## Protein content of Plasmodium berghei ANKA schizonts purified from mouse blood (rows 1–437 of 1750)

Plasmodium berghei is a rodent malaria parasite that multiplies inside mouse red blood cells. Each schizont divides into many merozoites, which leave the host cell and invade new ones. Blood from infected mice was cultured overnight so parasites matured to schizonts, which were then purified on a density gradient. The schizonts were treated with saponin, which lyses the red cell membrane, to reduce host material before protein extraction. This is the parental line used as the control for a GEXP15 knockout.

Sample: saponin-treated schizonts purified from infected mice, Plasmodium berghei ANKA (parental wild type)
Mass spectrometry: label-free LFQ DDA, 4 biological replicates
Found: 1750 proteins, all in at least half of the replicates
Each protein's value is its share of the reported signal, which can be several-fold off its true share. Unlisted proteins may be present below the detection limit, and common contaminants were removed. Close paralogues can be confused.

| gene name | protein | amount (ppm) |
| --- | --- | --- |
| PBANKA_0831000 | Merozoite surface protein 1 | 100000 |
| BIP | Endoplasmic reticulum chaperone BIP | 48000 |
| PBANKA_0702800 | Protein disulfide-isomerase | 23000 |
| PBANKA_0416000 | High molecular weight rhoptry protein 3, putative | 23000 |
| PBANKA_0941800 | Histone H2B | 22000 |
| PBANKA_0711900 | Heat shock 70 kDa protein | 22000 |
| RhopH2 | High molecular weight rhoptry protein 2 | 18000 |
| PBANKA_0938400 | non-specific serine/threonine protein kinase | 15000 |
| PBANKA_1437300 | Endoplasmin, putative | 14000 |
| PBANKA_1214000 | Heat shock protein 60, putative | 13000 |
| PBANKA_1117000 | Histone H2A | 13000 |
| PBANKA_1400600 | Cytoadherence linked asexual protein, putative | 13000 |
| PBANKA_0305100 | Serine repeat antigen 1 | 13000 |
| PBANKA_1102200 | Merozoite surface protein 8 | 12000 |
| PBANKA_1237800 | Multidrug resistance protein 1, putative | 11000 |
| PBANKA_1032100 | Rhoptry-associated protein 1 | 10000 |
| PBANKA_1349100 | MSP7-like protein | 9900 |
| PBANKA_1365200 | Thioredoxin-related protein, putative | 9000 |
| PBANKA_0404800 | Glycerol-3-phosphate dehydrogenase | 8400 |
| PBANKA_1349000 | MSP7-like protein | 7900 |
| PBANKA_0914400 | Heat shock protein 70, putative | 6800 |
| PBANKA_0822100 | Uncharacterized protein | 6600 |
| PBANKA_1101400 | Rhoptry-associated protein 2/3 | 6500 |
| PBANKA_0819000 | Secreted acid phosphatase, putative | 6200 |
| PBANKA_0305000 | Serine repeat antigen 2 | 6100 |
| PBANKA_1450300 | ATP synthase subunit beta | 5500 |
| PBANKA_1334300 | Exported protein 2 | 5500 |
| PBANKA_0201600 | Early transcribed membrane protein | 5300 |
| PBANKA_0931200 | Heat shock protein 101 | 5100 |
| PBANKA_0610400 | P-type sodium-transporting ATPase4 | 5000 |
| PBANKA_0520200 | ADP/ATP translocase | 4700 |
| PBANKA_0207000 | P-type Ca(2+) transporter | 4400 |
| PBANKA_1145800 | Membrane associated histidine-rich protein 1a | 4300 |
| PBANKA_0826700 | Parasitophorous vacuolar protein 5 | 4300 |
| PBANKA_1463000 | Osmiophilic body protein G377 | 4200 |
| PBANKA_0942500 | Thioredoxin-like mero protein, putative | 4200 |
| PBANKA_1357200 | Heat shock protein 110, putative | 4100 |
| PBANKA_0313800 | ATP synthase subunit alpha | 4100 |
| PBANKA_0932200 | Peptidyl-prolyl cis-trans isomerase | 4100 |
| PBANKA_1434700 | Clathrin heavy chain | 4000 |
| PBANKA_1320500 | H(+)-exporting diphosphatase | 4000 |
| PBANKA_1365500 | Exported protein IBIS1 | 4000 |
| PBANKA_0915000 | Apical membrane antigen 1 | 3900 |
| PBANKA_1453300 | Acyl-CoA synthetase, putative | 3900 |
| PBANKA_1303700 | Vesicle-associated membrane protein, putative | 3900 |
| PBANKA_0713100 | Rhoptry neck protein 5, putative | 3600 |
| PBANKA_1200600 | Uncharacterized protein | 3600 |
| PBANKA_1315700 | Rhoptry neck protein 2 | 3600 |
| PBANKA_0712600 | 14-3-3 protein | 3400 |
| PBANKA_0302500 | Hexose transporter 1 | 3300 |
| PBANKA_0524800 | Small exported protein | 3300 |
| PBANKA_0914300 | protein disulfide-isomerase | 3300 |
| PBANKA_1012800 | Voltage-dependent anion-selective channel protein, putative | 3200 |
| PBANKA_1423300 | DNA/RNA-binding protein Alba 1, putative | 3100 |
| PBANKA_0706800 | DnaJ protein, putative | 3100 |
| PBANKA_0929900 | Heat shock protein 90, putative | 3000 |
| PBANKA_1446800 | 60 kDa chaperonin, putative | 2900 |
| PBANKA_1123500 | SNF2 helicase, putative | 2800 |
| PBANKA_0904100 | Ras-related protein Rab-6 | 2800 |
| PBANKA_0519300 | Uncharacterized protein | 2700 |
| PBANKA_0932000 | Rhoptry neck protein 4 | 2700 |
| PBANKA_1418900 | Ras-related protein Rab-11A | 2600 |
| PBANKA_0418200 | Ras-related protein RAB7, putative | 2600 |
| PBANKA_1417300 | Translocation protein SEC63, putative | 2500 |
| PBANKA_1237900 | Mitochondrial-processing peptidase subunit alpha, putative | 2500 |
| PBANKA_1431050 | 10 kDa chaperonin, putative | 2500 |
| PBANKA_0112200 | Myosin E, putative | 2500 |
| PBANKA_1418300 | Golgi protein 1, putative | 2500 |
| PBANKA_0524200 | Small exported protein | 2400 |
| PBANKA_0209200 | Parasite-infected erythrocyte surface protein | 2400 |
| PBANKA_0926700 | Exported protein 1 | 2400 |
| PBANKA_1355700 | Myosin-A | 2400 |
| PBANKA_1145900 | Membrane associated histidine-rich protein 1b | 2300 |
| PBANKA_1400700 | Uncharacterized protein | 2300 |
| PBANKA_1359000 | Protein transport protein SEC61 subunit alpha, putative | 2300 |
| PBANKA_0316200 | Liver stage antigen 3 | 2200 |
| PBANKA_1229000 | Plasmodium RESA N-terminal domain-containing protein | 2200 |
| PBANKA_1135000 | YOP1-like protein, putative | 2100 |
| PBANKA_1034400 | Plasmepsin IV | 2100 |
| PBANKA_1452500 | Uncharacterized protein | 2100 |
| PBANKA_1452300 | TMEM205-like domain-containing protein | 2100 |
| PBANKA_0834400 | Mitochondrial-processing peptidase subunit beta, putative | 2100 |
| PBANKA_0511400 | Peroxiredoxin, putative | 2000 |
| PBANKA_0403800 | Transporter | 2000 |
| PBANKA_0520900 | Antigen UB05, putative | 2000 |
| PBANKA_1315500 | Sortilin, putative | 2000 |
| PBANKA_0208900 | StAR-related lipid transfer protein, putative | 2000 |
| PBANKA_1008500 | Translocon component PTEX150 | 2000 |
| PBANKA_0941100 | Uncharacterized protein | 2000 |
| PBANKA_1303300 | Cytochrome b-c1 complex subunit Rieske, putative | 2000 |
| PBANKA_0924800 | Golgi protein 2 | 1900 |
| PBANKA_1425900 | Uncharacterized protein | 1900 |
| PBANKA_0112100 | AP2 domain transcription factor, putative | 1900 |
| PBANKA_0623300 | Tryptophan-rich protein | 1900 |
| PBANKA_1302200 | Translocation protein SEC62 | 1900 |
| PBANKA_1331400 | Kelch domain-containing protein, putative | 1900 |
| PBANKA_0623100 | Tryptophan-rich protein | 1900 |
| PBANKA_0602700 | Nucleosome assembly protein, putative | 1800 |
| PBANKA_1107600 | 6-cysteine protein | 1800 |
| PBANKA_0804500 | Rhoptry-associated membrane antigen, putative | 1800 |
| PBANKA_1211700 | Nicalin | 1800 |
| PBANKA_1232200 | FACT complex subunit | 1800 |
| PBANKA_0919300 | Spermidine synthase, putative | 1800 |
| PBANKA_1204400 | DNA/RNA-binding protein Alba 3, putative | 1800 |
| SEY1 | Protein SEY1 homolog | 1700 |
| PBANKA_0517000 | Early transcribed membrane protein | 1700 |
| PBANKA_1019500 | 60S ribosomal protein L5, putative | 1600 |
| PBANKA_1106700 | Large ribosomal subunit protein uL4 | 1600 |
| CDPK1 | Calcium-dependent protein kinase 1 | 1600 |
| PBANKA_1011400 | DNA topoisomerase 2 | 1600 |
| PBANKA_1118600 | Cell division cycle protein 48 homologue, putative | 1600 |
| PBANKA_1112300 | Ras-related protein Rab-1B, putative | 1600 |
| PBANKA_1426300 | ER membrane protein complex subunit 1 | 1600 |
| PBANKA_1446900 | Dihydrolipoyl dehydrogenase | 1600 |
| PBANKA_0707700 | Uncharacterized protein | 1600 |
| PBANKA_0923200 | ATP synthase F0 subunit b-like protein, putative | 1500 |
| SERA3 | Serine-repeat antigen protein 3 | 1500 |
| PBANKA_0918000 | 60S acidic ribosomal protein P0 | 1500 |
| PBANKA_0711200 | Ubiquitin-like domain-containing protein | 1500 |
| PBANKA_0836800 | Erythrocyte membrane associated protein 1 | 1500 |
| PBANKA_1239900 | Long-chain-fatty-acid--CoA ligase | 1400 |
| PBANKA_1223800 | V-type proton ATPase subunit a | 1400 |
| PBANKA_1419100 | dihydrolipoyllysine-residue succinyltransferase | 1400 |
| PBANKA_1360100 | Nucleoside transporter 1 | 1400 |
| PBANKA_1357700 | aspartate carbamoyltransferase | 1400 |
| PBANKA_1217600 | Histone H2A | 1400 |
| PBANKA_1326000 | GTP-binding protein, putative | 1400 |
| PBANKA_0315800 | Ribosome associated membrane protein RAMP4, putative | 1300 |
| PBANKA_1360300 | DNA/RNA-binding protein Alba 4, putative | 1300 |
| PBANKA_1332700 | Duffy-binding protein | 1300 |
| PBANKA_0216761 | Reticulocyte binding protein, putative | 1300 |
| PBANKA_1434800 | Phospholipid-transporting ATPase | 1300 |
| PBANKA_1127000 | Choline/ethanolaminephosphotransferase | 1300 |
| PBANKA_1030600 | p1/s1 nuclease, putative | 1300 |
| PBANKA_0409800 | ATP synthase F0 subunit d-like protein, putative | 1300 |
| AQP | Aquaglyceroporin | 1300 |
| PBANKA_1310400 | non-specific serine/threonine protein kinase | 1300 |
| PBANKA_1210200 | PRE-binding protein, putative | 1300 |
| PBANKA_0800400 | Uncharacterized protein | 1300 |
| PBANKA_0941600 | Uncharacterized protein | 1300 |
| PBANKA_1420600 | Histone H2B | 1300 |
| PBANKA_0813400 | Alkaline phosphatase, putative | 1200 |
| PBANKA_1106500 | Rhomboid-like protease | 1200 |
| PBANKA_1133300 | Elongation factor 1-alpha | 1200 |
| PBANKA_0820000 | DnaJ protein, putative | 1200 |
| PBANKA_0823000 | Ubiquitin-like protein, putative | 1200 |
| PBANKA_0710100 | 2-oxoglutarate dehydrogenase E1 component, putative | 1200 |
| PBANKA_1139900 | Reticulon-like protein, putative | 1200 |
| PBANKA_0923600 | GrpE protein homolog | 1200 |
| PBANKA_1430800 | Thioredoxin peroxidase 2, putative | 1200 |
| PBANKA_1358600 | Isocitrate dehydrogenase [NADP] | 1100 |
| PBANKA_0709000 | Protein transport protein Sec61 subunit beta | 1100 |
| PBANKA_1305300 | FACT complex subunit SSRP1 | 1100 |
| PBANKA_1328100 | V-type proton ATPase subunit | 1100 |
| PBANKA_1101300 | Skeleton-binding protein 1 | 1100 |
| PBANKA_1238800 | Karyopherin beta, putative | 1100 |
| PBANKA_1411100 | 2-oxoisovalerate dehydrogenase subunit alpha | 1100 |
| PBANKA_0805700 | Heat shock protein 90, putative | 1100 |
| PBANKA_1137000 | Bergheilysin | 1100 |
| PBANKA_0920900 | Protein disulfide-isomerase, putative | 1100 |
| PBANKA_1324400 | 60S ribosomal protein L27, putative | 1100 |
| PBANKA_1113400 | Secreted ookinete protein | 1100 |
| PBANKA_1445800 | Ras-related protein Rab-2, putative | 1100 |
| PBANKA_0107600 | Nucleoporin NUP637, putative | 1100 |
| PBANKA_0715500 | Serine/threonine-protein phosphatase PGAM5, mitochondrial | 1100 |
| PBANKA_0408500 | Parasite-infected erythrocyte surface protein | 1000 |
| PBANKA_1033100 | COPI associated protein | 1000 |
| PBANKA_1115300 | Glideosome-associated protein 40, putative | 1000 |
| PBANKA_1438300 | Phospholipid-transporting ATPase, putative | 1000 |
| PBANKA_0619700 | Rhoptry-associated leucine zipper-like protein 1, putative | 1000 |
| PBANKA_1320700 | Signal peptide peptidase, putative | 1000 |
| PBANKA_1443300 | Merozoite surface protein 9, putative | 1000 |
| PBANKA_1326300 | Cytochrome c1, putative | 1000 |
| PBANKA_0111000 | 6-cysteine protein P12, putative | 1000 |
| PBANKA_1439200 | Polyadenylate-binding protein | 1000 |
| PBANKA_0611800 | N-acetyltransferase, GNAT family, putative | 1000 |
| PBANKA_1211300 | Autophagy-related protein 18, putative | 1000 |
| PBANKA_0601100 | Mitochondrial phosphate carrier protein, putative | 1000 |
| PBANKA_0942700 | Chromatin remodeling protein, putative | 1000 |
| PBANKA_1207200 | Adenylate kinase, putative | 1000 |
| PBANKA_1410400 | H(+)-transporting two-sector ATPase | 990 |
| PBANKA_0407700 | 60S acidic ribosomal protein P2, putative | 990 |
| PBANKA_1116300 | Malate:quinone oxidoreductase, putative | 980 |
| PBANKA_0300600 | Uncharacterized protein | 970 |
| PBANKA_0401600 | Vesicle-fusing ATPase | 960 |
| PBANKA_0519400 | Merozoite surface protein 3 | 960 |
| PBANKA_1242300 | Hsc70-interacting protein, putative | 950 |
| PBANKA_1404700 | Alpha/beta hydrolase | 950 |
| PBANKA_0941900 | Histone H4 | 940 |
| PBANKA_1127800 | DnaJ protein, putative | 930 |
| PBANKA_0523900 | Glideosome associated protein with multiple membrane spans 2, putative | 930 |
| PBANKA_0709800 | Dynamin N-terminal domain-containing protein | 930 |
| PBANKA_1024000 | Thioredoxin-like protein, putative | 920 |
| PBANKA_1305100 | 60S ribosomal protein L1, putative | 920 |
| PBANKA_0938500 | Succinate--CoA ligase [ADP-forming] subunit alpha, mitochondrial | 920 |
| PBANKA_1356700 | Kelch protein K13, putative | 920 |
| PBANKA_1000600 | Erythrocyte membrane antigen 1 | 910 |
| PBANKA_1231800 | 60S ribosomal protein L12, putative | 910 |
| PBANKA_1221600 | Cell division cycle ATPase, putative | 900 |
| PBANKA_0941500 | 40S ribosomal protein S4 | 900 |
| PBANKA_1434100 | Dynamin-like protein, putative | 890 |
| PBANKA_0938300 | DnaJ homolog subfamily C member 16 | 890 |
| PBANKA_0714200 | Chaperone protein ClpB1, putative | 890 |
| PBANKA_0906200 | ATP synthase-associated protein, putative | 880 |
| PBANKA_0943600 | 60S acidic ribosomal protein P1, putative | 880 |
| PBANKA_0519900 | Uncharacterized protein | 880 |
| PBANKA_0511900 | 60S ribosomal protein L3, putative | 880 |
| PBANKA_0930300 | GTP-binding nuclear protein | 870 |
| PBANKA_0939100 | AP2 domain transcription factor, putative | 860 |
| PBANKA_1443900 | Uncharacterized protein | 840 |
| PBANKA_0931600 | Guanine nucleotide-exchange factor SEC12, putative | 840 |
| PBANKA_1355200 | Aconitate hydratase | 840 |
| PBANKA_0919100 | Parasitophorous vacuolar protein 1 | 840 |
| PBANKA_1217800 | Signal peptidase complex subunit 2 | 830 |
| PBANKA_0815400 | At4g15545-like C-terminal domain-containing protein | 830 |
| PBANKA_1311700 | Multidrug resistance protein 2, putative | 820 |
| PBANKA_1464900 | Rhoptry neck protein 3, putative | 820 |
| PBANKA_0918300 | Major facilitator superfamily-related transporter, putative | 820 |
| PBANKA_1003800 | Vacuolar proton pump subunit B | 820 |
| PBANKA_1459900 | Signal recognition particle receptor subunit beta | 800 |
| PBANKA_0815700 | Major facilitator superfamily-related transporter, putative | 790 |
| PBANKA_1219500 | Chloroquine resistance transporter, putative | 790 |
| PBANKA_0108800 | Histone H3 | 790 |
| PBANKA_1428500 | Glycerol-3-phosphate 1-O-acyltransferase, putative | 790 |
| PBANKA_1338300 | 60S ribosomal protein L6, putative | 790 |
| PBANKA_0502600 | Peptidase, putative | 780 |
| PBANKA_0911400 | CLPTM1 domain-containing protein, putative | 780 |
| PBANKA_1220800 | Uncharacterized protein | 780 |
| PBANKA_0524300 | Tryptophan-rich protein | 780 |
| PBANKA_1323000 | Uncharacterized protein | 770 |
| PBANKA_1343500 | Uncharacterized protein | 770 |
| PBANKA_1437600 | Glideosome-associated protein 45, putative | 770 |
| PBANKA_0205900 | Niemann-Pick type C1-related protein, putative | 760 |
| NPT1 | Cationic amino acid transporter 8 | 750 |
| PBANKA_0311700 | Rhoptry neck protein 6, putative | 740 |
| PBANKA_1223300 | Ras-related protein Rab-18, putative | 740 |
| PBANKA_0309400 | Uncharacterized protein | 730 |
| PBANKA_1002600 | 6-cysteine protein P41, putative | 730 |
| ACT1 | Actin-1 | 730 |
| PBANKA_1202400 | 60S ribosomal protein L13, putative | 720 |
| PBANKA_0808900 | ATP-dependent protease ATPase subunit ClpY, putative | 720 |
| PB47 | Female gametocyte surface protein P47 | 720 |
| PBANKA_0836300 | Cytoadherence linked asexual protein 9 | 710 |
| PBANKA_1104200 | 3-methyl-2-oxobutanoate dehydrogenase (2-methylpropanoyl-transferring) | 710 |
| PBANKA_1354400 | 60S ribosomal protein L18a | 710 |
| PBANKA_0905800 | DnaJ protein, putative | 700 |
| PBANKA_1031800 | Uncharacterized protein | 690 |
| PBANKA_1013200 | Succinate--CoA ligase [ADP-forming] subunit beta, mitochondrial | 690 |
| PBANKA_1019400 | 60S ribosomal protein L7a | 680 |
| YOP1 | Protein YOP1 homolog | 680 |
| PBANKA_0311800 | Acyl-CoA synthetase, putative | 680 |
| PBANKA_1243600 | T-cell immunomodulatory protein TIP C2 domain-containing protein | 680 |
| PBANKA_1454600 | Uncharacterized protein | 680 |
| PBANKA_1365100 | Uncharacterized protein | 680 |
| PBANKA_0402800 | EH domain-containing protein, putative | 670 |
| PBANKA_1345400 | ER lumen protein retaining receptor 1, putative | 670 |
| PBANKA_1215600 | Small ribosomal subunit protein eS1 | 670 |
| PBANKA_1107900 | Triose phosphate transporter | 670 |
| PBANKA_0416500 | Copper-transporting ATPase | 660 |
| PBANKA_1037300 | Fam-c protein | 660 |
| PBANKA_0405500 | 60S ribosomal protein L7, putative | 630 |
| PBANKA_1345600 | Elongation factor Tu | 630 |
| PBANKA_1423500 | 60S ribosomal protein L13-2, putative | 630 |
| PBANKA_0500600 | Fam-b protein | 620 |
| PBANKA_0912700 | 3-oxo-5-alpha-steroid 4-dehydrogenase, putative | 620 |
| PBANKA_1003600 | Apical sushi protein, putative | 620 |
| PBANKA_0206500 | Ras-related protein Rab-5C, putative | 620 |
| PBANKA_1013100 | 60S ribosomal protein L14, putative | 610 |
| PBANKA_0921400 | Protein phosphatase, putative | 600 |
| PBANKA_1035400 | Glideosome associated protein with multiple membrane spans 3, putative | 600 |
| PBANKA_0501100 | Early transcribed membrane protein | 590 |
| PBANKA_1116800 | Nuclear segregation protein | 590 |
| PBANKA_0617100 | 60S ribosomal protein L11a, putative | 590 |
| PBANKA_0706700 | Dicarboxylate/tricarboxylate carrier, putative | 590 |
| PBANKA_0912100 | Casein kinase I | 590 |
| PBANKA_0316600 | Reticulocyte binding protein, putative | 590 |
| PBANKA_0211900 | Cation transporting ATPase, putative | 590 |
| PBANKA_1210800 | Hypoxanthine phosphoribosyltransferase | 580 |
| PBANKA_0402300 | Dihydrolipoamide acetyltransferase component of pyruvate dehydrogenase complex | 580 |
| PBANKA_0416400 | Thioredoxin-like protein | 580 |
| PBANKA_1130800 | Phosphoinositide phosphatase SAC1, putative | 580 |
| PBANKA_1420300 | Uncharacterized protein | 570 |
| PBANKA_1424300 | Nucleoplasmin-like domain-containing protein | 570 |
| PBANKA_0610900 | HSP40, subfamily A, putative | 570 |
| PBANKA_1312700 | Gamete egress and sporozoite traversal protein | 560 |
| PBANKA_1219300 | Heat shock protein 110, putative | 560 |
| PBANKA_0915200 | Uncharacterized protein | 560 |
| PBANKA_1117200 | Uncharacterized protein | 560 |
| PBANKA_0941300 | Translocon component PTEX88 | 550 |
| PBANKA_1010600 | Calmodulin | 550 |
| PBANKA_0302000 | Uncharacterized protein | 550 |
| PBANKA_1231700 | 60S ribosomal protein L2, putative | 540 |
| PBANKA_1113500 | Ras-related protein Rab-1A, putative | 540 |
| PBANKA_1003300 | TMEM33 domain-containing protein, putative | 540 |
| ENO | Enolase | 540 |
| PBANKA_0706200 | Nucleoside transporter 2, putative | 540 |
| PBANKA_0618200 | Phosphoinositide-binding protein, putative | 530 |
| PBANKA_1216500 | Peptidyl-prolyl cis-trans isomerase | 530 |
| PBANKA_1351900 | 60S ribosomal protein L6, putative | 530 |
| PBANKA_0815200 | Phospholipid or glycerol acyltransferase, putative | 530 |
| PBANKA_0508100 | SNF2 helicase, putative | 530 |
| PBANKA_1240600 | Inner membrane complex protein 1g, putative | 530 |
| PBANKA_1354100 | Ras-related protein Rab-11B, putative | 520 |
| BP1 | Berghepain-1 | 520 |
| PBANKA_0922100 | 40S ribosomal protein S18, putative | 510 |
| PBANKA_0807900 | Uncharacterized protein | 510 |
| PBANKA_1116500 | Mitochondrial import receptor subunit TOM40, putative | 500 |
| PBANKA_0204600 | Photosensitized INA-labeled protein PHIL1 | 500 |
| PBANKA_1310200 | Nucleoporin NUP313 | 500 |
| PBANKA_1135100 | 40S ribosomal protein S15, putative | 490 |
| PBANKA_1032700 | CUGBP Elav-like family member 2, putative | 480 |
| PBANKA_0828600 | Cytochrome c oxidase subunit 5B, putative | 470 |
| PBANKA_0828700 | phosphatidylserine decarboxylase | 470 |
| PLSCR | Phospholipid scramblase | 470 |
| PBANKA_0604700 | Shewanella-like protein phosphatase 2, putative | 470 |
| PBANKA_1220200 | Lysophospholipase, putative | 470 |
| PBANKA_1459500 | Calmodulin | 470 |
| PBANKA_1445100 | ATP-dependent protease subunit ClpQ, putative | 460 |
| PBANKA_0913400 | Protein phosphatase PPM8 | 460 |
| PBANKA_0416300 | Nucleoporin NUP221 | 460 |
| PBANKA_1461600 | Uncharacterized protein | 460 |
| PBANKA_0417000 | Signal peptidase complex subunit 3 | 450 |
| PBANKA_1234000 | V-type proton ATPase proteolipid subunit | 450 |
| PBANKA_1206300 | Zinc finger protein, putative | 440 |
| PBANKA_0600351 | Reticulocyte binding protein, putative | 440 |
| PBANKA_1138200 | RuvB-like helicase | 440 |
| PBANKA_1409800 | ATP synthase subunit gamma | 440 |
| PBANKA_0309200 | Uncharacterized protein | 430 |
| PBANKA_1465000 | Fam-c protein | 430 |
| PBANKA_0100400 | Reticulocyte binding protein, putative | 430 |
| PBANKA_0920400 | Uncharacterized protein | 430 |
| PBANKA_1024800 | ATP synthase-associated protein, putative | 430 |
| PBANKA_1329300 | 40S ribosomal protein S3 | 430 |
| PBANKA_1234800 | 40S ribosomal protein S9, putative | 430 |
| PBANKA_0906900 | J domain-containing protein | 430 |
| PBANKA_0501800 | Myosin essential light chain ELC, putative | 420 |
| PBANKA_0929100 | Acyl-CoA-binding protein, putative | 420 |
| PBANKA_0701500 | Prohibitin | 420 |
| PBANKA_1346200 | Signal peptidase complex catalytic subunit SEC11 | 420 |
| PBANKA_1307800 | Heat shock protein 90, putative | 420 |
| PBANKA_1218400 | Protein transport protein SEC22, putative | 420 |
| PBANKA_0301900 | Sel1 repeat-containing protein, putative | 420 |
| PBANKA_1425100 | Importin subunit alpha | 420 |
| PBANKA_1409200 | RNA-binding protein, putative | 420 |
| PBANKA_1210700 | Cytochrome b-c1 complex subunit 7, putative | 410 |
| PBANKA_1019700 | NTF2 domain-containing protein | 410 |
| PBANKA_1213100 | Prohibitin | 410 |
| PBANKA_1310800 | Small ribosomal subunit protein uS5 | 410 |
| PBANKA_0716900 | Armadillo-domain containing rhoptry protein, putative | 410 |
| PBANKA_1327100 | EF-hand calcium-binding domain-containing protein, putative | 410 |
| PBANKA_1232100 | Serine/arginine-rich splicing factor 1, putative | 410 |
| PBANKA_0924300 | Endoplasmic reticulum oxidoreductin, putative | 410 |
| PBANKA_0204800 | Secreted ookinete protein, putative | 410 |
| PBANKA_1326400 | Glyceraldehyde-3-phosphate dehydrogenase | 410 |
| PBANKA_1202000 | Inner membrane complex protein 1c | 410 |
| PBANKA_1233000 | SWIB/MDM2 domain-containing protein, putative | 410 |
| PBANKA_1224200 | DnaJ protein, putative | 400 |
| PBANKA_1341100 | Uncharacterized protein | 400 |
| PBANKA_1208700 | Succinate dehydrogenase subunit 4, putative | 400 |
| PBANKA_0509200 | EF-hand calcium-binding domain-containing protein, putative | 390 |
| PBANKA_1107800 | Longevity-assurance (LAG1) protein, putative | 390 |
| PBANKA_1209100 | Dolichyl-phosphate-mannose--protein mannosyltransferase, putative | 390 |
| PBANKA_0109600 | ATP synthase-associated protein, putative | 390 |
| PBANKA_1401300 | 40S ribosomal protein S7 | 390 |
| PBANKA_1242700 | AP complex subunit beta | 390 |
| PBANKA_1146000 | Tryptophan-rich protein | 390 |
| PBANKA_0621300 | NE-rich protein | 390 |
| PBANKA_0909100 | ER membrane protein complex subunit 8, putative | 390 |
| PBANKA_1028800 | DnaJ protein, putative | 380 |
| PBANKA_1105400 | Small ubiquitin-related modifier, putative | 380 |
| PBANKA_0208100 | Heptatricopeptide repeat and RAP domain-containing protein, putative | 380 |
| PBANKA_1410300 | M1-family alanyl aminopeptidase, putative | 380 |
| PBANKA_1126800 | HECT-domain (Ubiquitin-transferase), putative | 380 |
| PBANKA_0505100 | ADP-ribosylation factor | 380 |
| PBANKA_1103600 | Cation transporting P-ATPase, putative | 370 |
| PBANKA_1359200 | DNA/RNA-binding protein Alba 2, putative | 370 |
| PBANKA_0509500 | Aspartyl protease | 370 |
| PBANKA_1146781 | Fam-b protein | 370 |
| PBANKA_1338700 | Plasmepsin V, putative | 370 |
| PBANKA_0522500 | Transmembrane emp24 domain-containing protein, putative | 370 |
| PBANKA_0807600 | 40S ribosomal protein S11, putative | 370 |
| PBANKA_0405400 | 40S ribosomal protein S12 | 360 |
| PBANKA_0827200 | Monocarboxylate transporter, putative | 360 |
| PBANKA_0937500 | C2 domain-containing protein | 360 |
| PBANKA_1338400 | V-type proton ATPase subunit G, putative | 360 |
| PBANKA_1431600 | Serpentine receptor, putative | 360 |
| PBANKA_1441700 | Parasitophorous vacuolar protein 2 | 360 |
| PBANKA_0200600 | Fam-a protein | 350 |
| PBANKA_1346700 | 60S ribosomal protein L23, putative | 350 |
| PBANKA_0812200 | START domain-containing protein | 350 |
| PBANKA_0414600 | 40S ribosomal protein S15A, putative | 350 |
| PBANKA_0503600 | 60S ribosomal protein L30e, putative | 350 |
| PBANKA_0506700 | Citrate synthase | 350 |
| PBANKA_1324300 | Inner membrane complex sub-compartment protein 3 | 350 |
| PBANKA_0817700 | RNA-binding protein musashi, putative | 340 |
| PBANKA_0106000 | G-protein associated signal transduction protein, putative | 340 |
| PBANKA_1005400 | Uncharacterized protein | 340 |
| PBANKA_1226600 | Tubulin gamma chain | 340 |
| PBANKA_0211300 | cysteine desulfurase | 340 |
| PBANKA_1322000 | Alpha/beta hydrolase | 340 |
| PBANKA_1301600 | Vacuole membrane protein 1, putative | 340 |
| PBANKA_1032500 | ER membrane protein complex subunit 2 | 340 |
| PBANKA_1354700 | Mannosyltransferase | 340 |
| PBANKA_1327021 | Fam-a protein | 340 |
| PBANKA_0819900 | Nucleosome assembly protein | 340 |
| PBANKA_0718800 | Small GTP-binding protein sar1, putative | 330 |
| PBANKA_0311600 | Uncharacterized protein | 330 |
| PBANKA_1200800 | Transformer-2 protein homolog beta, putative | 330 |
| PBANKA_1119600 | Merozoite surface protein 10, putative | 330 |
| PBANKA_0513400 | LEM3/CDC50 family protein, putative | 330 |
| PBANKA_1130200 | ER lumen protein-retaining receptor | 330 |
| PBANKA_0937700 | 60S ribosomal protein L36 | 330 |
| PBANKA_1220700 | Uncharacterized protein | 330 |
| PBANKA_0618600 | Uncharacterized protein | 330 |
| PBANKA_1330300 | Rhoptry protein | 330 |
| PBANKA_1212500 | Merozoite surface protein MSA180, putative | 320 |
| PBANKA_1417900 | Uncharacterized protein | 320 |
| PBANKA_0505600 | Transmembrane 9 superfamily member | 320 |
| PBANKA_1020700 | Glutamic acid-rich protein | 320 |
| PBANKA_1408500 | ATP synthase subunit O, mitochondrial, putative | 320 |
| PBANKA_0810800 | Uncharacterized protein | 310 |
| PBANKA_1222100 | Regulator of chromosome condensation, putative | 310 |
| PBANKA_1205900 | AP2 domain transcription factor AP2-I, putative | 310 |
| PBANKA_0835300 | V-type proton ATPase subunit E, putative | 310 |
| PBANKA_0809400 | Plasma membrane protein 1 | 310 |
| PBANKA_0305900 | ER membrane protein complex subunit 10 | 310 |
| PBANKA_0519100 | CCAT-binding transcription factor-like protein | 310 |
| PBANKA_1347800 | 20 kDa chaperonin, chloroplastic | 300 |
| PBANKA_1238200 | DnaJ protein, putative | 300 |
| PBANKA_0210500 | Uncharacterized protein | 300 |
| PBANKA_1243900 | Uncharacterized protein | 300 |
| PBANKA_0506100 | PHAX domain-containing protein, putative | 290 |
| PBANKA_0517500 | Bromodomain protein 1, putative | 290 |
| PBANKA_1331100 | Uncharacterized protein | 290 |
| PBANKA_0906400 | 60S ribosomal protein L35ae, putative | 290 |
| PBANKA_0911300 | UVB-resistance protein UVR8 homologue, putative | 290 |
| PBANKA_0521700 | AP2 domain transcription factor, putative | 290 |

Merozoite surface protein 1 leads the list, and it is followed by ER chaperones (BiP, protein disulfide-isomerase, endoplasmin), HSP70 and many invasion-related proteins such as RhopH2 and RhopH3, RAP1, SERA1 and MSP8, as expected for mature schizonts. Osmiophilic body protein G377, a female gametocyte protein, is also detected, which suggests that a few sexual-stage parasites were in the preparation.